== OsJ_28175 – RRM domain-containing protein in Oryza sativa [B9FYF5] ==

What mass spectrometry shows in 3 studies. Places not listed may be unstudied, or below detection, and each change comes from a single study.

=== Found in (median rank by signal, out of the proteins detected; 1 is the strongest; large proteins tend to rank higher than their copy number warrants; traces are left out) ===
  cultured cells; rank 800 of 1900 (1 study)
  leaf; rank 2900 of 7700 (2 studies, 1500 to 4300)
  seed; rank 4100 of 6000 (1 study)